PI 36:2

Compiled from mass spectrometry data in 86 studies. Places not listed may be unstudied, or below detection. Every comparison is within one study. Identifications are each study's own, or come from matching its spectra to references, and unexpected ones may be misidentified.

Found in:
- blood plasma (Homo sapiens) | 10 studies
- liver (Mus musculus) | 6 studies
- blood plasma (Mus musculus) | 6 studies
- kidney (Mus musculus) | 4 studies
- heart (Mus musculus) | 4 studies
- head (Drosophila melanogaster) | 3 studies
- blood serum (Homo sapiens) | 3 studies
- skeletal muscle (Mus musculus) | 3 studies
- sciatic nerve (Mus musculus) | 3 studies
- cerebral cortex (Mus musculus) | 3 studies
- blood serum (Mus musculus) | 3 studies
- Huh-7 Lok cells (Homo sapiens) | 2 studies
- small intestine (Mus musculus) | 2 studies
- white adipose tissue (Mus musculus) | 2 studies
- retina (Mus musculus) | 2 studies
- basal ganglia (Mus musculus) | 2 studies
- cerebellum (Mus musculus) | 2 studies
- hippocampus (Mus musculus) | 2 studies
- hypothalamus (Mus musculus) | 2 studies
- medulla (Mus musculus) | 2 studies
- midbrain (Mus musculus) | 2 studies
- olfactory bulb (Mus musculus) | 2 studies
- pons (Mus musculus) | 2 studies
- thalamus (Mus musculus) | 2 studies
- blood plasma (Rattus norvegicus) | 2 studies
- eggs (Aedes albopictus) | 1 study
- bulb (Allium sativum) | 1 study
- shoot (Arabidopsis thaliana) | 1 study
- leaf (Arabidopsis thaliana) | 1 study
- root (Arabidopsis thaliana) | 1 study
- duodenum (Canis lupus familiaris) | 1 study
- blood plasma (Canis lupus familiaris) | 1 study
- fruit (Fragaria x ananassa) | 1 study
- HEK293 cells (Homo sapiens) | 1 study
- MDA-MB-468 cells (Homo sapiens) | 1 study
- urine (Homo sapiens) | 1 study
- white adipose tissue (Homo sapiens) | 1 study
- Huh7 cells (Homo sapiens) | 1 study
- GSC 8-11 cells (Homo sapiens) | 1 study
- pancreatic cyst fluid (Homo sapiens) | 1 study
- skeletal muscle (Homo sapiens) | 1 study
- muscle (Homo sapiens) | 1 study
- liver (Homo sapiens) | 1 study
- BT-549 cells (Homo sapiens) | 1 study
- cerebrospinal fluid (Homo sapiens) | 1 study
- prostate (Homo sapiens) | 1 study
- 22Rv1 cells (Homo sapiens) | 1 study
- BE(1)N cells (Homo sapiens) | 1 study
- BE(2) cells (Homo sapiens) | 1 study
- CHLA-122 cells (Homo sapiens) | 1 study
- CHLA-136 cells (Homo sapiens) | 1 study
- CHLA-15 cells (Homo sapiens) | 1 study
- CHLA-20 cells (Homo sapiens) | 1 study
- hepatocytes (Homo sapiens) | 1 study
- umbilical cord blood plasma (Homo sapiens) | 1 study
- cord blood plasma (Homo sapiens) | 1 study
- brain organoids (Homo sapiens) | 1 study
- stool (Homo sapiens) | 1 study
- HEK293T cells (Homo sapiens) | 1 study
- A549-ACE2 cells (Homo sapiens) | 1 study
- HT-1080 cells (Homo sapiens) | 1 study
- leaf (Lactuca sativa) | 1 study
- fruit (Malus domestica) | 1 study
- brain (Mesocricetus auratus) | 1 study
- C2C12 cells (Mus musculus) | 1 study
- adrenal gland (Mus musculus) | 1 study
- brown adipose tissue (Mus musculus) | 1 study
- ear skin (Mus musculus) | 1 study
- feces (Mus musculus) | 1 study
- testis (Mus musculus) | 1 study
- dorsal root ganglion (Mus musculus) | 1 study
- epididymal adipose tissue (Mus musculus) | 1 study
- RAW264.7 cells (Mus musculus) | 1 study
- colon (Mus musculus) | 1 study
- pancreas (Mus musculus) | 1 study
- spleen (Mus musculus) | 1 study
- stomach (Mus musculus) | 1 study
- entorhinal cortex (Mus musculus) | 1 study
- primary visual cortex (Mus musculus) | 1 study
- cortical neurons (Mus musculus) | 1 study
- activated B cells (Mus musculus) | 1 study
- CH12 cells (Mus musculus) | 1 study
- lung airways (Mus musculus) | 1 study
- brain (Mus musculus) | 1 study
- spinal cord (Mus musculus) | 1 study
- Neuro2A cells (Mus musculus) | 1 study
- heart ventricle (Mus musculus) | 1 study
- embryonic cerebral cortex (Mus musculus) | 1 study
- embryonic brain hemisphere (Mus musculus) | 1 study
- CD4+ T cells (Mus musculus) | 1 study
- leaf (Ocimum basilicum) | 1 study
- distal colon (Rattus norvegicus) | 1 study
- colon (Rattus norvegicus) | 1 study
- intestinal neoplasm (Rattus norvegicus) | 1 study
- blood serum (Rattus norvegicus) | 1 study
- fruit (Solanum lycopersicum) | 1 study
- cultured cells (Trypanosoma brucei brucei) | 1 study

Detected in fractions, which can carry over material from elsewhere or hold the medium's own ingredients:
- corpus luteum, lipid droplets (Bos taurus) | 1 study
- skeletal muscle, mitochondria (Homo sapiens) | 1 study
- RAW264.7 cells, dense microsomes (Mus musculus) | 1 study
- RAW264.7 cells, mitochondria (Mus musculus) | 1 study
- RAW264.7 cells, nucleus (Mus musculus) | 1 study
- RAW264.7 cells, plasma membrane (Mus musculus) | 1 study
- skeletal muscle, mitochondria (Mus musculus) | 1 study
- gastrocnemius muscle, mitochondria (Rattus norvegicus) | 1 study
- kidney cortex, mitochondria (Rattus norvegicus) | 1 study

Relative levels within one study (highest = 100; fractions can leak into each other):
- Mus musculus: thalamus 100, pons 93, medulla 93, midbrain 92, down to hippocampus 26

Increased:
- isoproterenol-induced myocardial ischemia vs control — plasma of male Sprague-Dawley rats — 2.2-fold (n=6)
- Fads2 knockout vs wild type — brown adipose tissue of 8-10 week old male C57BL/6J mice — 2.9-fold (n=3)
- Fads2 knockout vs wild type — ear skin of 8-10 week old male C57BL/6J mice — 2.3-fold (n=3)
- Fads2 knockout vs wild type — kidney of 8-10 week old male C57BL/6J mice — 3.3-fold (n=3)
- Fads2 knockout vs wild type — liver of 8-10 week old male C57BL/6J mice — 3.2-fold (n=3)
- Fads2 knockout vs wild type — skeletal muscle of 8-10 week old male C57BL/6J mice — 2.4-fold (n=3)
- mdx/mTR vs wild type — tibialis anterior muscle of mice — 1.9-fold (n=6)
- 10 days after rotator cuff tear vs before tear — left supraspinatus muscle of rats — 2-fold (n=5)
- 30 days after rotator cuff tear vs before tear — left supraspinatus muscle of rats — 1.9-fold (n=5)
- Fads2 knockout vs wild type — testis of 8-10 week old male C57BL/6J mice — 10-fold (n=3)

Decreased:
- prednisolone (3 days) vs before treatment — blood plasma of fasted adult Beagle dogs in the prednisolone study — 1.9-fold (n=8)
- recurrent angina vs angina-free at 9 months after PCI — blood plasma of patients with stable angina after percutaneous coronary intervention — 1.8-fold (n=210)
- high-fat diet vs low-fat control diet, before meal — blood plasma of rats fed a high-fat diet vs blood plasma of rats fed a low-fat control diet — 1.7-fold (n=10)
- alkylglycerol diet vs standard chow, in dilated cardiomyopathy — blood plasma of 26-week-old female mice — 1.8-fold (n=7)
- alkylglycerol diet vs standard chow, in non-transgenic mice — blood plasma of 26-week-old female mice — 2-fold (n=11)
- alkylglycerol diet vs standard chow, in dilated cardiomyopathy — blood plasma of 26-week-old male mice — 2.5-fold (n=8)
- high-fat diet vs chow diet, both with plain water — serum of adult male C57BL/6 mice — 1.5-fold (n=11)
- Sob-AM2 chow vs control chow in Cre-positive mice, 18 weeks after tamoxifen — serum of Plp1-iCKO-Myrf mice — 1.8-fold (n=8)
- Cre-positive (Myrf loss) vs Cre-negative, 6 weeks after tamoxifen — brain of Plp1-iCKO-Myrf mice — 1.8-fold (n=3)
- Cre-positive (Myrf loss) vs Cre-negative, 12 weeks after tamoxifen — brain of Plp1-iCKO-Myrf mice — 2.2-fold (n=5)
- Cre-positive (Myrf loss) vs Cre-negative, 18 weeks after tamoxifen — brain of Plp1-iCKO-Myrf mice — 1.7-fold (n=6)
- aged (112 weeks) vs young (8 weeks) — cerebral cortex of male C57BL/6J mice — 2.9-fold (n=5)
- ginseng total secondary saponins (200 mg/kg, 4 weeks) vs untreated, in myocardial ischemia model — heart of male Sprague-Dawley rats — 3.1-fold (n=6)
- 370 µM homocysteine for 24 h vs 100 µM methionine at 0 h — human MDA-MB-468 breast cancer cells — 1.9-fold (n=4)
- 370 µM homocysteine for 48 h vs 100 µM methionine at 0 h — human MDA-MB-468 breast cancer cells — 2.5-fold (n=4)
- Cre-positive (Myrf loss) vs Cre-negative, 12 weeks after tamoxifen — spinal cord of Plp1-iCKO-Myrf mice — 2.2-fold (n=5)

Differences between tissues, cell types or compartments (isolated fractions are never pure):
- cord blood vs first trimester maternal plasma — Homo sapiens — 6.2-fold lower (n=44)
- liver vs brain — Mus musculus — quantified only in liver (n=3)
- white adipose tissue vs liver — Mus musculus — 3.4-fold lower (n=3)